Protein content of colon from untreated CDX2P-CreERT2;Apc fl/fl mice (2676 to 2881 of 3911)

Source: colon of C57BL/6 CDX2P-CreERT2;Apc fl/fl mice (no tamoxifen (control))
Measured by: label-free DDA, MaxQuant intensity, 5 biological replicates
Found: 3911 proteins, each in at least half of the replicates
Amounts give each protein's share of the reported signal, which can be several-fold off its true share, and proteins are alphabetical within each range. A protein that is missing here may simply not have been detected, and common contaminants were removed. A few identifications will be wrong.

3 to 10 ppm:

| gene | protein |
| --- | --- |
| Abcb7 | Iron-sulfur clusters transporter ABCB7, mitochondrial |
| Acad10 | Acyl-CoA dehydrogenase family member 10 |
| Acox3 | Peroxisomal acyl-coenzyme A oxidase 3 |
| Acp5 | Tartrate-resistant acid phosphatase type 5 |
| Acsf3 | Malonate--CoA ligase ACSF3, mitochondrial |
| Adpgk | ADP-dependent glucokinase |
| Adss1 | Adenylosuccinate synthetase isozyme 1 |
| Agk | Acylglycerol kinase, mitochondrial |
| Ak4 | Adenylate kinase 4, mitochondrial |
| Amdhd2 | N-acetylglucosamine-6-phosphate deacetylase |
| Ankrd13a | Ankyrin repeat domain-containing protein 13A |
| Aoc1 | Diamine oxidase [copper-containing] |
| Apip | Methylthioribulose-1-phosphate dehydratase |
| Aqr | RNA helicase aquarius |
| Arfgap2 | ADP-ribosylation factor GTPase-activating protein 2 |
| Arl3 | ADP-ribosylation factor-like protein 3 |
| Atp6v0a1 | V-type proton ATPase 116 kDa subunit a 1 |
| Atxn10 | Ataxin-10 |
| B3gnt7 | UDP-GlcNAc:betaGal beta-1,3-N-acetylglucosaminyltransferase 7 |
| Babam2 | BRISC and BRCA1-A complex member 2 |
| Baz1b | Tyrosine-protein kinase BAZ1B |
| Bccip | BRCA2 and CDKN1A-interacting protein |
| Bckdha | 2-oxoisovalerate dehydrogenase subunit alpha, mitochondrial |
| Brox | BRO1 domain-containing protein BROX |
| Bud31 | Protein BUD31 homolog |
| Ca12 | Carbonic anhydrase 12 |
| Capn13 | Calpain-13 |
| Carmil1 | F-actin-uncapping protein LRRC16A |
| Cbl | E3 ubiquitin-protein ligase CBL |
| Ccdc6 | Coiled-coil domain-containing protein 6 |
| Ccdc93 | Coiled-coil domain-containing protein 93 |
| Cd34 | Hematopoietic progenitor cell antigen CD34 |
| Cdk5rap3 | CDK5 regulatory subunit-associated protein 3 |
| Cenpe | Centromere-associated protein E |
| Cfb | Complement factor B |
| Chga | Chromogranin-A |
| Clns1a | Methylosome subunit pICln |
| Clu | Clusterin |
| Cobll1 | Cordon-bleu protein-like 1 |
| Comtd1 | Catechol O-methyltransferase domain-containing protein 1 |
| Coq6 | Ubiquinone biosynthesis monooxygenase COQ6, mitochondrial |
| Coq7 | NADPH-dependent 3-demethoxyubiquinone 3-hydroxylase, mitochondrial |
| Cpd | Carboxypeptidase D |
| Crat | Carnitine O-acetyltransferase |
| Cryzl1 | Quinone oxidoreductase-like protein 1 |
| Cstf1 | Cleavage stimulation factor subunit 1 |
| Ctcf | Transcriptional repressor CTCF |
| Ctnna2 | Catenin alpha-2 |
| Cul5 | Cullin-5 |
| Cyba | Cytochrome b-245 light chain |
| Dglucy | D-glutamate cyclase, mitochondrial |
| Dhdh | Trans-1,2-dihydrobenzene-1,2-diol dehydrogenase |
| Dhfr | Dihydrofolate reductase |
| Dnm3 | Dynamin-3 |
| Dtna | Dystrobrevin alpha |
| Dut | Deoxyuridine 5'-triphosphate nucleotidohydrolase |
| Dynll2 | Dynein light chain 2, cytoplasmic |
| Eef1e1 | Eukaryotic translation elongation factor 1 epsilon-1 |
| Eif2b5 | Translation initiation factor eIF2B subunit epsilon |
| Elmo1 | Engulfment and cell motility protein 1 |
| Emc10 | ER membrane protein complex subunit 10 |
| Emc2 | ER membrane protein complex subunit 2 |
| Emc7 | Endoplasmic reticulum membrane protein complex subunit 7 |
| Engase | Cytosolic endo-beta-N-acetylglucosaminidase |
| Enpp1 | Ectonucleotide pyrophosphatase/phosphodiesterase family member 1 |
| Epb41l1 | Band 4.1-like protein 1 |
| Eps15 | Epidermal growth factor receptor substrate 15 |
| Erg28 | Ergosterol biosynthetic protein 28 homolog |
| F2 | Prothrombin |
| Far1 | Fatty acyl-CoA reductase 1 |
| Fdxr | NADPH:adrenodoxin oxidoreductase, mitochondrial |
| Fetub | Fetuin-B |
| Fhl3 | Four and a half LIM domains protein 3 |
| Fkbp11 | Peptidyl-prolyl cis-trans isomerase FKBP11 |
| Frg1 | Protein FRG1 |
| FRRS1 | Ferric-chelate reductase 1 |
| Fuca2 | Plasma alpha-L-fucosidase |
| Ggact | Gamma-glutamylaminecyclotransferase |
| Gnl1 | Guanine nucleotide-binding protein-like 1 |
| Golga5 | Golgin subfamily A member 5 |
| Gprc5a | Retinoic acid-induced protein 3 |
| Gtf2f2 | General transcription factor IIF subunit 2 |
| Gtpbp4 | GTP-binding protein 4 |
| Gucy1b1 | Guanylate cyclase soluble subunit beta-1 |
| Hspb7 | Heat shock protein beta-7 |
| Htra2 | Serine protease HTRA2, mitochondrial |
| Igbp1 | Immunoglobulin-binding protein 1 |
| Iglc2 | Ig lambda-2 chain C region |
| Inpp5a | Inositol polyphosphate-5-phosphatase A |
| Ints7 | Integrator complex subunit 7 |
| Ipo9 | Importin-9 |
| Itm2b | Integral membrane protein 2B |
| Iws1 | Protein IWS1 homolog |
| Kdm1a | Lysine-specific histone demethylase 1A |
| Lamtor2 | Ragulator complex protein LAMTOR2 |
| Lsm14a | Protein LSM14 homolog A |
| Mapre3 | Microtubule-associated protein RP/EB family member 3 |
| Mcpt1 | Mast cell protease 1 |
| Mdm1 | Nuclear protein MDM1 |
| Mep1b | Meprin A subunit beta |
| Mfn2 | Mitofusin-2 |
| Mical1 | [F-actin]-monooxygenase MICAL1 |
| Mrpl11 | Large ribosomal subunit protein uL11m |
| Mrpl14 | Large ribosomal subunit protein uL14m |
| Mrpl17 | Large ribosomal subunit protein bL17m |
| Mrpl21 | Large ribosomal subunit protein bL21m |
| Mrpl24 | Large ribosomal subunit protein uL24m |
| Mrpl41 | Large ribosomal subunit protein mL41 |
| Mrpl58 | Large ribosomal subunit protein mL62 |
| Mrps17 | Small ribosomal subunit protein uS17m |
| Mrps2 | Small ribosomal subunit protein uS2m |
| Mrps5 | Small ribosomal subunit protein uS5m |
| Mtor | Serine/threonine-protein kinase mTOR |
| Nat2 | Arylamine N-acetyltransferase 2 |
| Nfs1 | Cysteine desulfurase |
| Nhp2 | H/ACA ribonucleoprotein complex subunit 2 |
| Nisch | Nischarin |
| Nploc4 | Nuclear protein localization protein 4 homolog |
| Nt5c3b | 7-methylguanosine phosphate-specific 5'-nucleotidase |
| Nudt5 | ADP-sugar pyrophosphatase |
| Nudt9 | ADP-ribose pyrophosphatase, mitochondrial |
| Nup133 | Nuclear pore complex protein Nup133 |
| Nup160 | Nuclear pore complex protein Nup160 |
| Nup214 | Nuclear pore complex protein Nup214 |
| Nxf1 | Nuclear RNA export factor 1 |
| P2rx4 | P2X purinoceptor 4 |
| Parp14 | Protein mono-ADP-ribosyltransferase PARP14 |
| Pawr | PRKC apoptosis WT1 regulator protein |
| Pcyt2 | Ethanolamine-phosphate cytidylyltransferase |
| Pdp1 | [Pyruvate dehydrogenase [acetyl-transferring]]-phosphatase 1, mitochondrial |
| Pla2g4a | Cytosolic phospholipase A2 |
| Pld1 | Phospholipase D1 |
| Plpp2 | Phospholipid phosphatase 2 |
| Plscr1 | Phospholipid scramblase 1 |
| Pmvk | Phosphomevalonate kinase |
| Pnkp | Bifunctional polynucleotide phosphatase/kinase |
| Pnpt1 | Polyribonucleotide nucleotidyltransferase 1, mitochondrial |
| Poglut3 | Protein O-glucosyltransferase 3 |
| Polr2h | DNA-directed RNA polymerases I, II, and III subunit RPABC3 |
| Ppic | Peptidyl-prolyl cis-trans isomerase C |
| Ppox | Protoporphyrinogen oxidase |
| Ppp1cc | Serine/threonine-protein phosphatase PP1-gamma catalytic subunit |
| Prkaa2 | 5'-AMP-activated protein kinase catalytic subunit alpha-2 |
| Prune1 | Exopolyphosphatase PRUNE1 |
| Psap | Prosaposin |
| Psat1 | Phosphoserine aminotransferase |
| Psme4 | Proteasome activator complex subunit 4 |
| Qsox1 | Sulfhydryl oxidase 1 |
| Rab32 | Ras-related protein Rab-32 |
| Rae1 | mRNA export factor |
| Raf1 | RAF proto-oncogene serine/threonine-protein kinase |
| Rhot1 | Mitochondrial Rho GTPase 1 |
| Rnf114 | E3 ubiquitin-protein ligase RNF114 |
| Rnmt | mRNA cap guanine-N(7) methyltransferase |
| Rwdd1 | RWD domain-containing protein 1 |
| Saa1 | Serum amyloid A-1 protein |
| Sart1 | U4/U6.U5 tri-snRNP-associated protein 1 |
| Sbp | Prostatic spermine-binding protein |
| Scd2/Scd3/Scd1/… | Stearoyl-CoA desaturase 2 |
| Scfd2 | Sec1 family domain-containing protein 2 |
| Scly | Selenocysteine lyase |
| Sec61g | Protein transport protein Sec61 subunit gamma |
| Sel1l | Protein sel-1 homolog 1 |
| Sh3gl1 | Endophilin-A2 |
| Sh3glb2 | Endophilin-B2 |
| Slc2a1 | Solute carrier family 2, facilitated glucose transporter member 1 |
| Slc9a1 | Sodium/hydrogen exchanger 1 |
| Slfn9 | Schlafen family member 9 |
| Smad2 | Mothers against decapentaplegic homolog 2 |
| Smap | Small acidic protein |
| Smarcc1 | SWI/SNF complex subunit SMARCC1 |
| Smyd5 | Protein-lysine N-trimethyltransferase SMYD5 |
| Snx4 | Sorting nexin-4 |
| Sorl1 | Sortilin-related receptor |
| Spint1 | Kunitz-type protease inhibitor 1 |
| Sppl2a | Signal peptide peptidase-like 2A |
| Stag2 | Cohesin subunit SA-2 |
| Stam | Signal transducing adapter molecule 1 |
| Stk39 | STE20/SPS1-related proline-alanine-rich protein kinase |
| Suox | Sulfite oxidase, mitochondrial |
| Supt6h | Transcription elongation factor SPT6 |
| Syne1 | Nesprin-1 |
| Tbl1x | F-box-like/WD repeat-containing protein TBL1X |
| Thumpd1 | THUMP domain-containing protein 1 |
| Thyn1 | Thymocyte nuclear protein 1 |
| Tkfc | Triokinase/FMN cyclase |
| Tma7 | Translation machinery-associated protein 7 |
| Tmem45b | Transmembrane protein 45B |
| Tnfaip8 | Tumor necrosis factor alpha-induced protein 8 |
| Tnni2 | Troponin I, fast skeletal muscle |
| Tollip | Toll-interacting protein |
| Trappc5 | Trafficking protein particle complex subunit 5 |
| Trim2 | Tripartite motif-containing protein 2 |
| Trpm4 | Transient receptor potential cation channel subfamily M member 4 |
| Uba3 | NEDD8-activating enzyme E1 catalytic subunit |
| Ube2g1 | Ubiquitin-conjugating enzyme E2 G1 |
| Unc45a | Protein unc-45 homolog A |
| Usp47 | Ubiquitin carboxyl-terminal hydrolase 47 |
| Vps45 | Vacuolar protein sorting-associated protein 45 |
| Wdr43 | WD repeat-containing protein 43 |
| Xrcc5 | X-ray repair cross-complementing protein 5 |
| Xrcc6 | X-ray repair cross-complementing protein 6 |
| Yars2 | Tyrosine--tRNA ligase, mitochondrial |
| Yif1a | Protein YIF1A |
| Zc3h11a | Zinc finger CCCH domain-containing protein 11A |
| Zfpl1 | Zinc finger protein-like 1 |